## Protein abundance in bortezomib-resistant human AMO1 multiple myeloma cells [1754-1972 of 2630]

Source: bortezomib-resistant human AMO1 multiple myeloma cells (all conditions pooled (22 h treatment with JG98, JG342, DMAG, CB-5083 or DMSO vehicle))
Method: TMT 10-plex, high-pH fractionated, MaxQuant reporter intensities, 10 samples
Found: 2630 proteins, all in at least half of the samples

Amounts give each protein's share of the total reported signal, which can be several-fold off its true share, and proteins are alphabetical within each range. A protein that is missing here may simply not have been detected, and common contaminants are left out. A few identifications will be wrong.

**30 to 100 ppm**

| gene | description |
| --- | --- |
| ABHD12 | Lysophosphatidylserine lipase ABHD12 |
| ABT1 | Activator of basal transcription 1 |
| ACAD8 | Isobutyryl-CoA dehydrogenase, mitochondrial |
| ACOT9 | Acyl-coenzyme A thioesterase 9, mitochondrial |
| ADO | 2-aminoethanethiol dioxygenase |
| AGPS | Alkyldihydroxyacetonephosphate synthase, peroxisomal |
| AK4 | Adenylate kinase 4, mitochondrial |
| AKAP1 | A-kinase anchor protein 1, mitochondrial |
| AKAP13 | A-kinase anchor protein 13 |
| ALG5 | Dolichyl-phosphate beta-glucosyltransferase |
| ANKZF1 | tRNA endonuclease ANKZF1 |
| ANXA4 | Annexin A4 |
| AP1G1 | AP-1 complex subunit gamma-1 |
| ARF6 | ADP-ribosylation factor 6 |
| ARHGAP4 | Rho GTPase-activating protein 4 |
| ARPC5L | Actin-related protein 2/3 complex subunit 5-like protein |
| ATAD2 | ATPase family AAA domain-containing protein 2 |
| ATP5F1D | ATP synthase F(1) complex subunit delta, mitochondrial |
| ATP6V1D | V-type proton ATPase subunit D |
| AUH | Methylglutaconyl-CoA hydratase, mitochondrial |
| BACC1 | BPTF-associated chromatin complex component 1 |
| BAG3 | BAG family molecular chaperone regulator 3 |
| BYSL | Bystin |
| C1QBP | Complement component 1 Q subcomponent-binding protein, mitochondrial |
| CCL3/CCL3L1 | C-C motif chemokine 3 |
| CD74 | HLA class II histocompatibility antigen gamma chain |
| CDCA7 | Cell division cycle-associated protein 7 |
| CHD1 | Chromodomain-helicase-DNA-binding protein 1 |
| CLASP2 | CLIP-associating protein 2 |
| CNBP | CCHC-type zinc finger nucleic acid binding protein |
| COLGALT1 | Procollagen galactosyltransferase 1 |
| CREB1/ATF1 | Cyclic AMP-responsive element-binding protein 1 |
| CTCF | Transcriptional repressor CTCF |
| CTNNA1 | Catenin alpha-1 |
| CUL4A | Cullin-4A |
| CUSTOS | Protein CUSTOS |
| CWF19L1 | CWF19-like protein 1 |
| DARS2 | Aspartate--tRNA ligase, mitochondrial |
| DBT | Lipoamide acyltransferase component of branched-chain alpha-keto acid dehydrogenase complex, mitochondrial |
| DCPS | m7GpppX diphosphatase |
| DDX39B | Spliceosome RNA helicase DDX39B |
| DDX56 | Probable ATP-dependent RNA helicase DDX56 |
| DENND4A | C-myc promoter-binding protein |
| DGLUCY | D-glutamate cyclase, mitochondrial |
| DHX36 | ATP-dependent DNA/RNA helicase DHX36 |
| DLGAP5 | Disks large-associated protein 5 |
| DNAJB14 | DnaJ homolog subfamily B member 14 |
| DNM1L | Dynamin-1-like protein |
| DNPEP | Aspartyl aminopeptidase |
| DOCK7 | Dedicator of cytokinesis protein 7 |
| DOK3 | Docking protein 3 |
| DRG1 | Developmentally-regulated GTP-binding protein 1 |
| EEFSEC | Selenocysteine-specific elongation factor |
| EIF2AK3 | Eukaryotic translation initiation factor 2-alpha kinase 3 |
| EIF3E | Eukaryotic translation initiation factor 3 subunit E |
| EIF3F | Eukaryotic translation initiation factor 3 subunit F |
| EIF6 | Eukaryotic translation initiation factor 6 |
| ELAC2 | Zinc phosphodiesterase ELAC protein 2 |
| EMC2 | ER membrane protein complex subunit 2 |
| EXOSC3 | Exosome complex component RRP40 |
| FAF1 | FAS-associated factor 1 |
| FDX2 | Ferredoxin-2, mitochondrial |
| FKBP15 | FK506-binding protein 15 |
| FXR2 | RNA-binding protein FXR2 |
| GBE1 | 1,4-alpha-glucan-branching enzyme |
| GCDH | Glutaryl-CoA dehydrogenase, mitochondrial |
| GFM2 | Ribosome-releasing factor 2, mitochondrial |
| GIGYF2 | GRB10-interacting GYF protein 2 |
| GNB2/GNB4 | Guanine nucleotide-binding protein G(I)/G(S)/G(T) subunit beta-2 |
| GTPBP1 | GTP-binding protein 1 |
| GYS1 | Glycogen [starch] synthase, muscle |
| H3C1/H3-4/H3-5 | Histone H3.1 |
| HAUS8 | HAUS augmin-like complex subunit 8 |
| HDHD2 | Haloacid dehalogenase-like hydrolase domain-containing protein 2 |
| HIP1 | Huntingtin-interacting protein 1 |
| HSDL2 | Hydroxysteroid dehydrogenase-like protein 2 |
| HSPA6/HSPA7 | Heat shock 70 kDa protein 6 |
| HTATSF1 | 17S U2 SnRNP complex component HTATSF1 |
| IARS2 | Isoleucine--tRNA ligase, mitochondrial |
| IFT27 | Intraflagellar transport protein 27 homolog |
| IKZF3 | Zinc finger protein Aiolos |
| IMP3 | U3 small nucleolar ribonucleoprotein protein IMP3 |
| INF2 | Inverted formin-2 |
| JSRP1 | Junctional sarcoplasmic reticulum protein 1 |
| KDM1A | Lysine-specific histone demethylase 1A |
| KPNA3 | Importin subunit alpha-4 |
| LEMD3 | Inner nuclear membrane protein Man1 |
| LLPH | Protein LLP homolog |
| LPCAT1 | Lysophosphatidylcholine acyltransferase 1 |
| LSS | Lanosterol synthase |
| LTA4H | Leukotriene A-4 hydrolase |
| LZTFL1 | Leucine zipper transcription factor-like protein 1 |
| MACF1 | Microtubule-actin cross-linking factor 1, isoforms 1/2/3/4/5 |
| MAD1L1 | Mitotic spindle assembly checkpoint protein MAD1 |
| MAP1S | Microtubule-associated protein 1S |
| MBD3 | Methyl-CpG-binding domain protein 3 |
| MED15 | Mediator of RNA polymerase II transcription subunit 15 |
| MIA3 | Transport and Golgi organization protein 1 homolog |
| MKRN2 | E3 ubiquitin-protein ligase makorin-2 |
| MPP1 | 55 kDa erythrocyte membrane protein |
| MRM1 | rRNA methyltransferase 1, mitochondrial |
| MRPL16 | Large ribosomal subunit protein uL16m |
| MRPL22 | Large ribosomal subunit protein uL22m |
| MRPL27 | Large ribosomal subunit protein bL27m |
| MRPL33 | Large ribosomal subunit protein bL33m |
| MRPL44 | Large ribosomal subunit protein mL44 |
| MRPS18B | Small ribosomal subunit protein mS40 |
| MRPS6 | Small ribosomal subunit protein bS6m |
| MVD | Diphosphomevalonate decarboxylase |
| NAE1 | NEDD8-activating enzyme E1 regulatory subunit |
| NCBP3 | Nuclear cap-binding protein subunit 3 |
| NDRG3 | Protein NDRG3 |
| NDUFA10 | NADH dehydrogenase [ubiquinone] 1 alpha subcomplex subunit 10, mitochondrial |
| NDUFA9 | NADH dehydrogenase [ubiquinone] 1 alpha subcomplex subunit 9, mitochondrial |
| NDUFAF3 | NADH dehydrogenase [ubiquinone] 1 alpha subcomplex assembly factor 3 |
| NDUFAF8 | NADH dehydrogenase [ubiquinone] 1 alpha subcomplex assembly factor 8 |
| NDUFS2 | NADH dehydrogenase [ubiquinone] iron-sulfur protein 2, mitochondrial |
| NIT1 | Deaminated glutathione amidase |
| NOC3L | Nucleolar complex protein 3 homolog |
| NSRP1 | Nuclear speckle splicing regulatory protein 1 |
| NTMT1 | N-terminal Xaa-Pro-Lys N-methyltransferase 1 |
| NUF2 | Kinetochore protein Nuf2 |
| NUP93 | Nuclear pore complex protein Nup93 |
| NUTF2 | Nuclear transport factor 2 |
| OGA | Protein O-GlcNAcase |
| OGDH | 2-oxoglutarate dehydrogenase complex component E1 |
| OSGEP | tRNA N6-adenosine threonylcarbamoyltransferase |
| OTUB1 | Ubiquitin thioesterase OTUB1 |
| OXA1L | Mitochondrial inner membrane protein OXA1L |
| PAFAH1B2 | Platelet-activating factor acetylhydrolase IB subunit alpha2 |
| PAM16 | Mitochondrial import inner membrane translocase subunit TIM16 |
| PBDC1 | Protein PBDC1 |
| PCLAF | PCNA-associated factor |
| PDE12 | 2',5'-phosphodiesterase 12 |
| PDXK | Pyridoxal kinase |
| PDXP | Chronophin |
| PELP1 | Proline-, glutamic acid- and leucine-rich protein 1 |
| PFKM | ATP-dependent 6-phosphofructokinase, muscle type |
| PGAM5 | Serine/threonine-protein phosphatase PGAM5, mitochondrial |
| PHAX | Phosphorylated adapter RNA export protein |
| PIN4 | Peptidyl-prolyl cis-trans isomerase NIMA-interacting 4 |
| PITPNB | Phosphatidylinositol transfer protein beta isoform |
| PITRM1 | Presequence protease, mitochondrial |
| PNP | Purine nucleoside phosphorylase |
| POFUT1 | GDP-fucose protein O-fucosyltransferase 1 |
| POLB | DNA polymerase beta |
| POLD3 | DNA polymerase delta subunit 3 |
| POLR1A | DNA-directed RNA polymerase I subunit RPA1 |
| POLR3D | DNA-directed RNA polymerase III subunit RPC4 |
| POMP | Proteasome maturation protein |
| POP1 | Ribonucleases P/MRP protein subunit POP1 |
| PPIE | Peptidyl-prolyl cis-trans isomerase E |
| PPIL1 | Peptidyl-prolyl cis-trans isomerase-like 1 |
| PRPF4 | U4/U6 small nuclear ribonucleoprotein Prp4 |
| PSMB3 | Proteasome subunit beta type-3 |
| PTBP3 | Polypyrimidine tract-binding protein 3 |
| PYCR2 | Pyrroline-5-carboxylate reductase 2 |
| RAB5A | Ras-related protein Rab-5A |
| RACK1 | Small ribosomal subunit protein RACK1 |
| RAP1GDS1 | Rap1 GTPase-GDP dissociation stimulator 1 |
| RBM19 | Probable RNA-binding protein 19 |
| RELA | Transcription factor p65 |
| REXO4 | RNA exonuclease 4 |
| RIC8A | Chaperone Ric-8A |
| RNASEH2B | Ribonuclease H2 subunit B |
| RNASEH2C | Ribonuclease H2 subunit C |
| RNASET2 | Ribonuclease T2 |
| RPN2 | Dolichyl-diphosphooligosaccharide--protein glycosyltransferase subunit 2 |
| RSRC2 | Arginine/serine-rich coiled-coil protein 2 |
| SAP30 | Histone deacetylase complex subunit SAP30 |
| SEC23B | Protein transport protein Sec23B |
| SEC23IP | SEC23-interacting protein |
| SELENOS | Selenoprotein S |
| SEPTIN11 | Septin-11 |
| SESN2 | Sestrin-2 |
| SH3GL1 | Endophilin-A2 |
| SINHCAF | SIN3-HDAC complex-associated factor |
| SLC25A12 | Electrogenic aspartate/glutamate antiporter SLC25A12, mitochondrial |
| SMARCA2 | SWI/SNF-related matrix-associated actin-dependent regulator of chromatin subfamily A member 2 |
| SMC6 | Structural maintenance of chromosomes protein 6 |
| SMN1 | Survival motor neuron protein |
| SMS | Spermine synthase |
| SMU1 | WD40 repeat-containing protein SMU1 |
| SNX27 | Sorting nexin-27 |
| SORD | Sorbitol dehydrogenase |
| SPAG9 | C-Jun-amino-terminal kinase-interacting protein 4 |
| SPATS2 | Spermatogenesis-associated serine-rich protein 2 |
| SPATS2L | SPATS2-like protein |
| SPECC1L | Cytospin-A |
| STK39 | STE20/SPS1-related proline-alanine-rich protein kinase |
| STXBP1 | Syntaxin-binding protein 1 |
| STXBP3 | Syntaxin-binding protein 3 |
| SYNE3 | Nesprin-3 |
| TACC1 | Transforming acidic coiled-coil-containing protein 1 |
| TBC1D15 | TBC1 domain family member 15 |
| TDRD3 | Tudor domain-containing protein 3 |
| TERF2IP | Telomeric repeat-binding factor 2-interacting protein 1 |
| TIMM8B | Mitochondrial import inner membrane translocase subunit Tim8 B |
| TIMM9 | Mitochondrial import inner membrane translocase subunit Tim9 |
| TIPRL | TIP41-like protein |
| TNFAIP3 | Tumor necrosis factor alpha-induced protein 3 |
| TRAF2 | TNF receptor-associated factor 2 |
| TRIP11 | Thyroid receptor-interacting protein 11 |
| TRIR | Telomerase RNA component interacting RNase |
| TRMT61A | tRNA (adenine(58)-N(1))-methyltransferase catalytic subunit TRMT61A |
| TUBB2A/TUBB2B | Tubulin beta-2A chain |
| TUBB4A | Tubulin beta-4A chain |
| UBQLN1 | Ubiquilin-1 |
| UHRF1 | E3 ubiquitin-protein ligase UHRF1 |
| USP15 | Ubiquitin carboxyl-terminal hydrolase 15 |
| VAPB | Vesicle-associated membrane protein-associated protein B/C |
| VAV1 | Proto-oncogene vav |
| VPS28 | Vacuolar protein sorting-associated protein 28 homolog |
| WASHC2C/WASHC2A | WASH complex subunit 2C |
| WDR55 | WD repeat-containing protein 55 |
| ZC3H4 | Zinc finger CCCH domain-containing protein 4 |
| ZNF346 | Zinc finger protein 346 |
| ZPR1 | Zinc finger protein ZPR1 |
| ZYX | Zyxin |